## Sus scrofa 5-demethoxyubiquinone hydroxylase, mitochondrial (COQ7)

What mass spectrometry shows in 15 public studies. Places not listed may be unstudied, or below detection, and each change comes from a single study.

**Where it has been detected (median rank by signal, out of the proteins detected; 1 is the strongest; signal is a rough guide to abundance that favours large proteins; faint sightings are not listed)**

heart — rank 630 of 2400 (1 study)
heart left ventricle — rank 640 of 2400 (2 studies)
longissimus dorsi muscle — rank 1000 of 5100 (1 study)
oocytes — rank 620 of 1700 (1 study)
skeletal muscle — rank 870 of 3000 (1 study)
heart — rank 780 of 1400 (1 study)
liver — rank 2100 of 5600 (1 study)
stomach fundus — rank 1500 of 2400 (1 study)
pancreas — rank 2700 of 6500 (2 studies, 2500 to 3000)
stomach pylorus — rank 1900 of 3000 (1 study)
kidney — rank 2000 of 3300 (1 study)
anterior pituitary cells — rank 2900 of 6400 (1 study)
caudate nucleus — rank 3200 of 5100 (1 study)
pancreatic ductal organoids — rank 5000 of 8300 (1 study)

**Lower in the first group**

longissimus dorsi muscle of small-body Lijiang pigs | 6 months vs 0 months old, small-body Lijiang pigs | 1.7-fold (n=3)
skeletal muscle (tibialis cranialis) of 3.5-month-old pigs | Duchenne muscular dystrophy model (DMD exon 52 deletion) vs wild type | 2.2-fold (n=3)